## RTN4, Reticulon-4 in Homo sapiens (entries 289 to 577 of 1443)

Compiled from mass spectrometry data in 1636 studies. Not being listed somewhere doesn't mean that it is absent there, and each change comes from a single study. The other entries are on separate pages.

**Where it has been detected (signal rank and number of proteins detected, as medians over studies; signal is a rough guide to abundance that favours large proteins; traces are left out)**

• podocytes; rank 270 of 2700 (2 studies, 220 to 320)
• OVCAR-3 cells; rank 450 of 7300 (3 studies, 130 to 640)
• NBL-S cells; rank 330 of 3900 (1 study)
• hepatocytes; rank 310 of 3500 (7 studies, 180 to 820)
• KYSE-270 cells; rank 480 of 8300 (1 study)
• iPSC-derived astrocytes (Homo sapiens with JC polyomavirus); rank 460 of 7600 (1 study)
• NCI-H23 cells; rank 390 of 5400 (2 studies, 210 to 570)
• HFE145 cells; rank 260 of 2400 (1 study)
• skin mast cells; rank 290 of 2900 (1 study)
• OMM2.3 cells; rank 310 of 3300 (1 study)
• A-498 cells; rank 390 of 5300 (2 studies, 220 to 560)
• monocytes; rank 290 of 2900 (4 studies, 180 to 410)
• osteoblasts; rank 450 of 7100 (1 study)
• NUGC-4 cells; rank 260 of 2300 (1 study)
• monocytes (Homo sapiens with Zika virus); rank 290 of 2800 (1 study)
• oral squamous cell carcinoma; rank 360 of 4600 (1 study)
• HPAF-II cells; rank 280 of 2700 (3 studies, 220 to 400)
• monocyte-derived dendritic cells; rank 250 of 2100 (1 study)
• Patu-T cells; rank 280 of 2800 (1 study)
• craniopharyngioma; rank 330 of 3600 (1 study)
• infrarenal aorta; rank 260 of 2300 (1 study)
• A375 cells; rank 410 of 5500 (15 studies, middle half 320 to 560)
• iPSC-derived microglia; rank 380 of 4800 (4 studies, 96 to 1400)
• leukemic stem/progenitor cells; rank 490 of 7800 (1 study)
• H226 cells; rank 310 of 3100 (1 study)
• abdominal aorta; rank 140 of 600 (1 study)
• SCC13 cells; rank 370 of 4400 (1 study)
• HCC38 cells; rank 170 of 960 (1 study)
• prefrontal cortex; rank 230 of 1600 (3 studies, 180 to 260)
• 786-O cells; rank 230 of 1600 (3 studies, 210 to 410)
• 2-cell embryo; rank 440 of 6100 (1 study)
• bronchial epithelial cells; rank 340 of 3700 (3 studies, 130 to 480)
• pancreatic tumor; rank 410 of 5100 (4 studies, 340 to 810)
• cardiac microtissue; rank 330 of 3300 (1 study)
• bone marrow; rank 350 of 3800 (2 studies, 320 to 380)
• LS1034 cells; rank 510 of 7900 (1 study)
• iPSC-derived cardiac cells; rank 470 of 6800 (1 study)
• THP-1 macrophages; rank 360 of 4000 (10 studies, middle half 260 to 510)
• LS180 cells; rank 600 of 11000 (1 study)
• peripheral blood leukocytes; rank 370 of 4100 (1 study)
• N/TERT-1 keratinocytes; rank 480 of 6900 (1 study)
• skeletal muscle fibers; rank 270 of 2200 (7 studies, 150 to 1600)
• N/TERT keratinocytes; rank 400 of 4700 (1 study)
• intermediate monocytes; rank 370 of 4100 (1 study)
• chorionic villus; rank 150 of 680 (1 study)
• dentate gyrus; rank 410 of 4900 (1 study)
• SH-SY5Y cells; rank 490 of 7100 (16 studies, middle half 310 to 900)
• tumor-associated macrophages; rank 400 of 4700 (2 studies, 330 to 470)
• parietal cortex; rank 360 of 3700 (1 study)
• peripheral blood leukemia cells; rank 440 of 5600 (3 studies, 380 to 560)
• MelJuSo cells; rank 420 of 5000 (2 studies, 410 to 430)
• BT12 cells; rank 290 of 2400 (1 study)
• breast tumor; rank 360 of 3700 (8 studies, middle half 270 to 430)
• circulating osteoprogenitor cells; rank 320 of 2900 (1 study)
• NIH:OVCAR-3 cells; rank 420 of 4900 (1 study)
• microglia; rank 510 of 7200 (1 study)
• differentiated neural progenitor cells; rank 460 of 5900 (1 study)
• ovarian tumor; rank 520 of 7300 (3 studies, 500 to 600)
• right atrium; rank 440 of 5200 (2 studies, 340 to 530)
• RPTEC/TERT1 cells; rank 350 of 3300 (2 studies, 290 to 400)
• HBLAK cells; rank 300 of 2400 (1 study)
• MDA-MB-231 cells; rank 390 of 4200 (39 studies, middle half 220 to 720)
• blood neutrophils; rank 360 of 3500 (10 studies, middle half 220 to 770)
• hESC-derived organoids; rank 520 of 7200 (1 study)
• VM-Cub-1 cells; rank 300 of 2400 (1 study)
• A549 cells; rank 480 of 6200 (32 studies, middle half 250 to 940)
• colon cancer cells; rank 480 of 6100 (1 study)
• MUTZ-3 cells; rank 400 of 4200 (1 study)
• iPSC-derived dopaminergic neurons; rank 580 of 8800 (1 study)
• HFFF-TERT fibroblasts (Homo sapiens with human cytomegalovirus); rank 470 of 5800 (1 study)
• SW1710 cells; rank 310 of 2500 (1 study)
• adipose tissue mast cells; rank 340 of 3000 (1 study)
• germinal vesicle oocytes; rank 480 of 6000 (1 study)
• Caki-1 cells; rank 290 of 2200 (3 studies, 130 to 360)
• pancreatic β-like cell spheroids; rank 300 of 2400 (1 study)
• pancreatic islets; rank 430 of 4700 (3 studies, 240 to 610)
• EBC-1 cells; rank 450 of 5000 (2 studies)
• skin; rank 370 of 3400 (11 studies, middle half 290 to 610)
• medulla oblongata; rank 340 of 2900 (1 study)
• lung alveoli; rank 260 of 1700 (1 study)
• paraganglioma; rank 380 of 3500 (1 study)
• MOLM-13 cells; rank 450 of 4800 (4 studies, 320 to 770)
• NUGC cells; rank 310 of 2200 (1 study)
• OECM-1 cells; rank 530 of 6700 (1 study)
• pancreatic ductal adenocarcinoma xenograft (Homo sapiens with Mus musculus); rank 350 of 2800 (1 study)
• frontal cortex; rank 390 of 3500 (6 studies, 85 to 550)
• iPSC-derived midbrain progenitor cells; rank 540 of 6700 (1 study)
• articular chondrocytes; rank 410 of 4000 (2 studies, 100 to 730)
• temporal lobe; rank 400 of 3800 (1 study)
• HepG2 cells; rank 510 of 6000 (20 studies, middle half 390 to 1000)
• HT-29 cells; rank 560 of 7100 (6 studies, 350 to 2900)
• RKO cells; rank 480 of 5200 (9 studies, middle half 450 to 1200)
• CD8+ CAR-T cells; rank 530 of 6400 (1 study)
• AML cells; rank 510 of 5800 (4 studies, 180 to 2600)
• HMEC-1 cells; rank 390 of 3300 (1 study)
• HPDE cells; rank 340 of 2500 (1 study)
• testicular peritubular cells; rank 340 of 2600 (2 studies, 98 to 590)
• pancreatic tumor stroma; rank 300 of 1900 (1 study)
• right atrial appendage; rank 430 of 3900 (1 study)
• QH cells; rank 400 of 3500 (1 study)
• pancreatic cancer cells; rank 540 of 6300 (3 studies, 320 to 3100)
• TT cells; rank 620 of 8100 (1 study)
• telencephalic organoids; rank 530 of 5900 (1 study)
• interventricular septum; rank 510 of 5400 (1 study)
• retinal pigment epithelium; rank 580 of 7100 (1 study)
• pancreatic stellate cells; rank 360 of 2800 (2 studies, 190 to 540)
• ERα-CALUX cells; rank 470 of 4700 (1 study)
• HEK293 Flp-In cells; rank 630 of 8400 (1 study)
• umbilical vein endothelial cells; rank 440 of 4100 (6 studies, 35 to 720)
• SCC61 cells; rank 400 of 3300 (1 study)
• K562 cells; rank 530 of 5800 (23 studies, middle half 380 to 890)
• H4 neuroglioma cells; rank 410 of 3500 (1 study)
• melanoma; rank 600 of 7300 (3 studies, 180 to 1500)
• trophoblast stem cells; rank 510 of 5200 (2 studies, 290 to 730)
• bone marrow mesenchymal stem cells; rank 440 of 4000 (3 studies, 260 to 1000)
• Huh7 cells (Homo sapiens with MERS coronavirus); rank 580 of 6900 (1 study)
• SQ20B cells; rank 400 of 3200 (1 study)
• pancreatic tumor epithelium; rank 400 of 3200 (1 study)
• LN-229 cells; rank 310 of 2000 (2 studies, 280 to 340)
• COR-L24 cells; rank 650 of 8500 (1 study)
• A1847 cells; rank 470 of 4400 (1 study)
• SK-BR-3 cells; rank 530 of 5600 (3 studies, 480 to 2400)
• colorectal cancer organoids; rank 490 of 4600 (4 studies, 260 to 890)
• striatum; rank 210 of 840 (1 study)
• exocrine pancreas; rank 550 of 5800 (2 studies, 470 to 620)
• iPS cells; rank 420 of 3400 (5 studies, 300 to 700)
• breast; rank 340 of 2300 (6 studies, 210 to 1400)
• glomerulus; rank 290 of 1600 (6 studies, 38 to 580)
• A2780 cells; rank 620 of 7300 (3 studies, 110 to 1300)
• cortical plate; rank 370 of 2600 (1 study)
• inner limiting membrane; rank 190 of 670 (1 study)
• coronary artery endothelial cells; rank 450 of 3900 (4 studies, 160 to 900)
• DLD-1 cells; rank 470 of 4200 (8 studies, middle half 370 to 660)
• induced pluripotent stem cells; rank 620 of 7200 (19 studies, middle half 400 to 1100)
• Mono-Mac-6 cells; rank 570 of 6000 (1 study)
• OVSAHO cells; rank 520 of 5000 (1 study)
• SKOV3-IP1 cells; rank 580 of 6300 (1 study)
• U2OS cells; rank 510 of 4800 (20 studies, middle half 410 to 600)
• organotypic epidermis; rank 600 of 6700 (1 study)
• low-density neutrophils; rank 420 of 3200 (1 study)
• Caco-2 cells; rank 500 of 4500 (7 studies, 200 to 1500)
• cerebellar white matter; rank 220 of 890 (1 study)
• NLF cells; rank 440 of 3600 (1 study)
• gingival epithelial cells; rank 250 of 1100 (1 study)
• H1944 cells; rank 380 of 2700 (1 study)
• 1BR3-hTERT cells; rank 640 of 7400 (1 study)
• left atrium; rank 540 of 5300 (1 study)
• dorsal subventricular zone; rank 210 of 770 (1 study)
• diffuse intrinsic pontine glioma cells; rank 380 of 2600 (1 study)
• SeAx cells; rank 440 of 3500 (1 study)
• A673 cells; rank 580 of 5900 (2 studies, 180 to 980)
• glomeruli; rank 260 of 1200 (4 studies, 130 to 410)
• AsPC-1 cells; rank 480 of 4000 (3 studies, 200 to 560)
• blood; rank 440 of 3400 (1 study)
• meninges; rank 370 of 2400 (1 study)
• SK-N-BE(2) cells (Homo sapiens with Human alphaherpesvirus 3); rank 560 of 5600 (1 study)
• SW1990 cells; rank 630 of 7000 (1 study)
• metastatic pancreatic ductal adenocarcinoma tumor; rank 630 of 7000 (1 study)
• PL45 cells; rank 380 of 2500 (1 study)
• epithelium overlying fibroblastic foci; rank 380 of 2500 (1 study)
• PC-3 and PC-3M cells; rank 390 of 2600 (1 study)
• Caki-2 cells; rank 350 of 2100 (2 studies, 340 to 360)
• Huh7 xenograft tumor (Homo sapiens with Mus musculus); rank 500 of 4400 (1 study)
• kidney; rank 450 of 3400 (6 studies, 40 to 640)
• oral squamous cell carcinoma tissue; rank 320 of 1700 (1 study)
• intestine; rank 370 of 2400 (2 studies, 170 to 570)
• BT40 cells; rank 520 of 4600 (1 study)
• BT-20 cells; rank 600 of 6000 (2 studies, 360 to 840)
• heart; rank 460 of 3500 (4 studies, 190 to 1700)
• cerebellar cortex; rank 260 of 1100 (2 studies, 230 to 300)
• amygdala; rank 320 of 1700 (1 study)
• Huh-7 Lunet cells; rank 410 of 2700 (1 study)
• trophectoderm-like cells; rank 740 of 8600 (1 study)
• spinal cord; rank 230 of 820 (1 study)
• pheochromocytoma cells; rank 480 of 3600 (1 study)
• lung; rank 440 of 3100 (11 studies, middle half 350 to 490)
• ML-2 cells; rank 610 of 5800 (1 study)
• mature scar; rank 300 of 1400 (1 study)
• MO3.13 cells; rank 350 of 1800 (4 studies, 93 to 640)
• SW480 cells; rank 650 of 6500 (9 studies, middle half 600 to 1300)
• MCF7-TR cells; rank 290 of 1300 (1 study)
• peripheral blood AML blasts; rank 610 of 5500 (1 study)
• OMM2.5 cells; rank 470 of 3400 (1 study)
• T cells; rank 520 of 4000 (7 studies, 320 to 750)
• mobilized peripheral blood CD34+ cells; rank 750 of 8300 (1 study)
• enteroids; rank 650 of 6300 (1 study)
• CFPAC-1 cells; rank 390 of 2200 (2 studies, 220 to 550)
• thyroid gland; rank 520 of 4000 (3 studies, 390 to 930)
• BEAS-2B cells; rank 590 of 5100 (2 studies, 97 to 1100)
• alveoli; rank 310 of 1400 (1 study)
• Panc 10.05 cells; rank 610 of 5500 (1 study)
• A549 cells (Homo sapiens with Human adenovirus C serotype 5); rank 620 of 5600 (1 study)
• iPSC-derived podocytes; rank 490 of 3400 (1 study)
• H460 cells; rank 580 of 4800 (2 studies, 190 to 970)
• SKM-1 cells; rank 650 of 6000 (1 study)
• NCI-H1975 cells; rank 470 of 3000 (1 study)
• MM6 cells; rank 650 of 5900 (1 study)
• red blood cells; rank 200 of 550 (3 studies, 180 to 560)
• RMG-1 cells; rank 430 of 2500 (1 study)
• endometrial stromal cells; rank 300 of 1300 (1 study)
• Caco-2 cells (Homo sapiens with Severe acute respiratory syndrome coronavirus 2); rank 610 of 5100 (4 studies, 410 to 1600)
• liver; rank 580 of 4700 (21 studies, middle half 350 to 770)
• THP-1 cells; rank 570 of 4400 (19 studies, middle half 410 to 950)
• chorionic villi; rank 240 of 770 (1 study)
• NT2-D1 cells; rank 600 of 4800 (1 study)
• medulloblastoma; rank 760 of 7700 (2 studies, 240 to 1300)
• OPM-2 cells; rank 780 of 8100 (1 study)
• SNU-423 cells; rank 710 of 6600 (1 study)
• brain parenchyma; rank 210 of 570 (1 study)
• adrenal medulla; rank 430 of 2400 (1 study)
• esophageal epithelium; rank 440 of 2500 (1 study)
• stem cell-derived cerebral organoids; rank 650 of 5600 (1 study)
• colon mucosa; rank 540 of 3700 (4 studies, 390 to 1000)
• Hep3B2.1-7 cells; rank 720 of 6600 (1 study)
• 2102Ep cells; rank 500 of 3200 (1 study)
• lung tumor; rank 610 of 4700 (5 studies, 280 to 1100)
• A549 cells (Homo sapiens with Influenza A virus); rank 750 of 7100 (4 studies, 300 to 1700)
• liver spheroids; rank 540 of 3700 (2 studies, 520 to 570)
• ChiPS4 cells; rank 550 of 3900 (1 study)
• liver microtissues; rank 320 of 1300 (1 study)
• SK-OV-3 cells; rank 560 of 3900 (5 studies, 110 to 700)
• liver metastasis; rank 760 of 7000 (1 study)
• colon organoids; rank 530 of 3300 (3 studies, 490 to 630)
• colon; rank 600 of 4300 (9 studies, middle half 480 to 750)
• tonsil; rank 550 of 3600 (2 studies, 530 to 560)
• neural progenitor cells; rank 740 of 6500 (4 studies, 370 to 1100)
• C-28/I2 cells; rank 560 of 3800 (1 study)
• RT-112 cells; rank 460 of 2600 (1 study)
• mesenchymal stem cells; rank 640 of 4800 (4 studies, 130 to 2800)
• OKF6/TERT1 cells; rank 590 of 4100 (1 study)
• imBMEP-A cells; rank 540 of 3500 (1 study)
• breast cell lines; rank 450 of 2300 (1 study)
• ME-1 cells; rank 700 of 5800 (1 study)
• UT-7 cells; rank 700 of 5900 (1 study)
• Mast97 cells; rank 860 of 8700 (1 study)
• HCT116 cells; rank 660 of 5100 (34 studies, middle half 410 to 1000)
• CD34+ bone marrow cells; rank 590 of 4100 (1 study)
• hair shaft; rank 200 of 440 (1 study)
• sensorimotor cortex; rank 530 of 3200 (1 study)
• ventricular zone; rank 480 of 2600 (1 study)
• HMC3 cells; rank 840 of 8100 (2 studies, 220 to 1500)
• embryonic stem cells; rank 790 of 7100 (6 studies, 420 to 1200)
• urinary bladder; rank 520 of 3100 (2 studies, 160 to 880)
• pluripotent stem cells; rank 710 of 5600 (1 study)
• seminal vesicle; rank 410 of 1800 (1 study)
• PLB-985 cells; rank 730 of 5900 (1 study)
• SIG-M5 cells; rank 730 of 5800 (1 study)
• thrombus; rank 400 of 1800 (2 studies, 240 to 560)
• NB4 cells; rank 670 of 4900 (2 studies, 640 to 700)
• medial ganglionic eminence; rank 260 of 760 (1 study)
• neural stem cell spheroids; rank 490 of 2600 (1 study)
• Capan-2 cells; rank 470 of 2400 (3 studies, 440 to 750)
• kidney tubulointerstitium; rank 800 of 6800 (1 study)
• Jurkat cells; rank 740 of 5900 (16 studies, middle half 590 to 970)
• epithelial cells; rank 520 of 2900 (1 study)
• JSQ-3 cells; rank 560 of 3300 (1 study)
• Huh7 cells (Homo sapiens with SARS coronavirus); rank 790 of 6500 (1 study)
• PL-21 cells; rank 750 of 5700 (1 study)
• neutrophils; rank 550 of 3100 (4 studies, 290 to 710)
• T-REx-293 cells; rank 840 of 7100 (2 studies, 790 to 880)
• MAST109 cells; rank 930 of 8700 (1 study)
• neuroblastoma cells; rank 520 of 2700 (2 studies, 92 to 950)
• HCT-15 cells; rank 770 of 5900 (2 studies, 640 to 900)
• A549 cells (Homo sapiens with Severe acute respiratory syndrome coronavirus 2); rank 640 of 4100 (4 studies, 180 to 1200)
• colorectal tumor; rank 640 of 4000 (5 studies, 400 to 880)
• carotid atherosclerotic plaque; rank 560 of 3000 (2 studies, 550 to 570)
• fibroblastic foci; rank 450 of 2000 (2 studies, 330 to 580)
• KCNR cells; rank 950 of 8700 (1 study)
• mammary gland; rank 310 of 950 (1 study)
• MDA-MB-468 cells; rank 760 of 5600 (5 studies, 500 to 2300)
• Huh7 cells (Homo sapiens with Severe acute respiratory syndrome coronavirus 2); rank 780 of 5900 (2 studies, 580 to 990)
• dental pulp; rank 300 of 870 (1 study)
• mural thrombus; rank 430 of 1700 (1 study)
• SD-1 cells; rank 780 of 5700 (1 study)
• myospheres; rank 510 of 2500 (1 study)
• MKN45 cells; rank 510 of 2400 (1 study)
• C3A cells; rank 610 of 3400 (1 study)
• A549-hACE2 cells (Homo sapiens with Severe acute respiratory syndrome coronavirus 2); rank 850 of 6700 (1 study)
• KM12L4a cells; rank 780 of 5600 (1 study)
• PNT1A cells; rank 760 of 5300 (1 study)
• intestinal epithelial cell monolayers; rank 780 of 5500 (1 study)
• hepatocyte spheroids; rank 600 of 3200 (3 studies, 510 to 710)
• HMy2.C1R cells; rank 930 of 7700 (1 study)
• middle temporal gyrus; rank 600 of 3200 (1 study)
• primary hepatocytes; rank 740 of 4900 (3 studies, 150 to 750)
• differentiated SH-SY5Y cells; rank 390 of 1300 (1 study)
• stem cell-derived islets; rank 730 of 4700 (1 study)
• prostate; rank 540 of 2500 (3 studies, 130 to 660)
• KG-1 cells; rank 830 of 6000 (1 study)